Aco2 (Aconitate hydratase, mitochondrial), Rattus norvegicus [Q9ER34]

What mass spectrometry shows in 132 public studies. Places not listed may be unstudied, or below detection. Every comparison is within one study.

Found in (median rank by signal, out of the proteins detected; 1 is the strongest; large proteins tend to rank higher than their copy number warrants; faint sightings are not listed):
• left ventricle  rank 3 of 5400 (1 study)
• left atrium  rank 7 of 5600 (1 study)
• right atrium  rank 8 of 5700 (1 study)
• right ventricle  rank 8 of 3200 (2 studies, 4 to 12)
• heart left ventricle  rank 10 of 3000 (6 studies, 7 to 28)
• heart ventricle  rank 13 of 2100 (1 study)
• cerebellum molecular layer  rank 25 of 5100 (1 study)
• cerebellar white matter  rank 25 of 4900 (1 study)
• lateral septum  rank 22 of 3800 (1 study)
• heart  rank 17 of 2100 (14 studies, middle half 11 to 29)
• cardiomyocytes  rank 24 of 3500 (4 studies, 5 to 160)
• spinal dorsal horn  rank 18 of 1700 (1 study)
• medial amygdala  rank 30 of 4500 (1 study)
• medial prefrontal cortex  rank 32 of 4500 (1 study)
• frontal cortex  rank 37 of 5800 (2 studies, 34 to 40)
• atrial cardiomyocytes  rank 33 of 4400 (1 study)
• visual cortex  rank 23 of 1900 (1 study)
• Sertoli cells  rank 36 of 4400 (1 study)
• hippocampus  rank 36 of 4000 (11 studies, middle half 30 to 52)
• kidney tubules  rank 44 of 5900 (1 study)
• cochlea  rank 28 of 2000 (1 study)
• neocortex  rank 36 of 3300 (1 study)
• INS-1 cells  rank 45 of 5000 (1 study)
• cardiomyocyte-neuron co-culture  rank 33 of 2500 (1 study)
• brain  rank 38 of 3200 (9 studies, middle half 34 to 59)
• kidney  rank 44 of 4000 (6 studies, 14 to 82)
• glomerulus  rank 58 of 6200 (1 study)
• thymus  rank 49 of 3800 (1 study)
• ependymal cells  rank 27 of 1100 (1 study)
• INS-1 832/13 cells  rank 48 of 3200 (1 study)
• submandibular gland  rank 58 of 4700 (1 study)
• neurointermediate lobe of pituitary  rank 76 of 7400 (2 studies)
• primitive heart tube  rank 88 of 7100 (1 study)
• nucleus accumbens  rank 84 of 5900 (2 studies, 40 to 130)
• trigeminal ganglion  rank 77 of 4800 (1 study)
• spinal cord  rank 84 of 5500 (4 studies, 59 to 130)
• spermatocytes  rank 77 of 4300 (1 study)
• oligodendrocyte precursor cells  rank 70 of 3400 (1 study)
• cerebral cortex  rank 78 of 3900 (1 study)
• plantaris muscle  rank 42 of 1100 (1 study)
• INS-1E cells  rank 100 of 6300 (2 studies, 45 to 160)
• skeletal muscle  rank 70 of 2600 (2 studies, 37 to 100)
• muscle  rank 54 of 1400 (1 study)
• R28 cells  rank 98 of 4200 (1 study)
• gastrocnemius muscle  rank 32 of 400 (1 study)
• spermatids  rank 110 of 4200 (1 study)
• cortical neurons  rank 110 of 3300 (2 studies, 46 to 170)
• NR8383 macrophages  rank 72 of 1300 (1 study)
• cardiac fibroblasts  rank 110 of 2800 (1 study)
• tibialis anterior muscle  rank 54 of 640 (1 study)
• cultured neuronal cells  rank 190 of 6300 (1 study)
• colon  rank 110 of 1800 (1 study)
• bone marrow mesenchymal stromal cells  rank 220 of 7300 (1 study)
• C6 cells  rank 85 of 1100 (2 studies, 60 to 110)
• prostate  rank 170 of 3900 (1 study)
• NR8383 cells  rank 180 of 3700 (2 studies, 98 to 250)
• ovary  rank 160 of 2400 (1 study)
• retina  rank 86 of 520 (2 studies, 81 to 90)
• astrocytes  rank 180 of 2200 (2 studies, 150 to 210)
• liver  rank 240 of 3000 (14 studies, middle half 160 to 370)
• heart primordium  rank 410 of 7200 (1 study)
• testis  rank 270 of 3000 (4 studies, 200 to 360)
• RCS cells  rank 340 of 3400 (1 study)
• lung  rank 420 of 5100 (3 studies, 190 to 440)
• cerebrospinal fluid  rank 210 of 990 (1 study)
• spleen  rank 450 of 2600 (1 study)
• biotube graft  rank 360 of 1600 (1 study)
• primary hepatocytes  rank 420 of 2200 (1 study)
• PC12 cells  rank 560 of 3700 (2 studies, 170 to 940)
• skin  rank 260 of 780 (1 study)
• liver microtissues  rank 280 of 880 (1 study)
• bronchoalveolar lavage fluid  rank 290 of 470 (1 study)
• blood  rank 520 of 1400 (1 study)
• periodontal ligament  rank 410 of 600 (1 study)

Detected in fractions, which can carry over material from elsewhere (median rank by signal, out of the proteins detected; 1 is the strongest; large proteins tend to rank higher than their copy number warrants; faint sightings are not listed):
• hippocampus, synaptosomes  rank 7 of 2100 (1 study)
• heart, mitochondria  rank 7 of 790 (1 study)
• frontal cortex, synaptosomes  rank 21 of 6700 (1 study)
• outer renal cortex, depleted of abundant proteins  rank 11 of 1500 (1 study)
• cardiomyocytes, membranes and myofilaments  rank 12 of 1500 (1 study)
• hippocampus, synaptoneurosomes  rank 23 of 3800 (1 study)
• striatum, membranes  rank 19 of 2400 (1 study)
• prefrontal cortex, synaptosomes  rank 17 of 1800 (1 study)
• juxtamedullary renal cortex, depleted of abundant proteins  rank 16 of 1500 (1 study)
• prefrontal cortex, cytosol  rank 16 of 1200 (2 studies)
• INS-1E cells, membranes  rank 75 of 9300 (1 study)
• cultured neurons, membranes  rank 47 of 2300 (1 study)
• prefrontal cortex, non-synaptic mitochondria  rank 31 of 960 (1 study)
• prefrontal cortex, synaptosol  rank 30 of 850 (1 study)
• right ventricle, mitochondria  rank 52 of 2500 (1 study)
• kidney, mitochondria  rank 36 of 810 (1 study)
• PC12 cells, culture medium  rank 200 of 1600 (2 studies, 110 to 300)
• L6 myoblasts, membranes  rank 440 of 6200 (1 study)
• INS-1E cells, nucleus  rank 640 of 9300 (1 study)

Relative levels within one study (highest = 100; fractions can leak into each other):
• left ventricle 100, right ventricle 90, left atrium 49, right atrium 45
• heart 100, skeletal muscle 46, kidney 20, brain 19, down to spleen 2
• kidney 100, skeletal muscle 93, testis 16, lung 13
• kidney 100, brain 84, liver 22, testis 19
• fractions of INS-1E cells: membranes 100, whole 57, nucleus 26, cytoplasm 1

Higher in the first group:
• membrane-enriched fraction of rat L6 myoblast cell line differentiated into myotubes | 3 days of differentiation vs undifferentiated myoblasts | 1.3× (n=3)
• membrane-enriched fraction of rat L6 myoblast cell line differentiated into myotubes | 7-day myotubes vs undifferentiated myoblasts | 1.8× (n=3)
• rat PC12 cells (total cell lysate) | ATG5 knockout vs wild type | 5.1× (n=3)

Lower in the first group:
• angiotumoroids of primary rat breast tumor cells co-cultured with adipose-derived microvascular fragments in low-attachment culture vs spheroids of primary rat breast tumor cells grown in low-attachment culture | angiotumoroid (tumor cells plus microvascular fragments) vs tumor cell spheroid | 1.8× (n=4)
• neonatal rat ventricular myocytes in culture | Tbx18 transduction vs GFP transduction | 1.5× (n=5)
• secreted proteins in the culture medium of rat PC12 cells | VAMP7 knockout vs wild type | 6.4× (n=3)

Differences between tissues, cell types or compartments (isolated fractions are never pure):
• Rattus norvegicus | brain vs liver | 4.1× higher (n=3)
• Rattus norvegicus | C6 glioma cells vs astrocytes | 3.3× higher (n=11)
• Rattus norvegicus | cardiac fibroblasts vs cardiomyocytes | 5.9× lower (n=3)
• Rattus norvegicus INS-1E cells | cytoplasm vs total lysate | 52× lower (n=3)
• Rattus norvegicus INS-1E cells | nucleus vs total lysate | 2.3× lower (n=3)
• Rattus norvegicus | kidney vs lung | 9.7× higher (n=8, technical repeats)
• Rattus norvegicus | kidney vs liver | 4.3× higher (n=3)
• Rattus norvegicus | tubules vs glomeruli, after ex vivo perifusion | 2× higher (n=3)
• heart tissue of rats | left atrium vs left ventricle | 1.9× lower (n=3)
• Rattus norvegicus | liver vs brain | 4.6× lower (n=8, technical repeats)
• Rattus norvegicus | lung vs kidney | 8.2× lower (n=4)
• Rattus norvegicus | skeletal muscle vs liver, both fresh frozen | 19× higher (n=4)
• heart tissue of rats | right atrium vs right ventricle | 2× lower (n=3)
• Rattus norvegicus | testis vs kidney | 6× lower (n=4)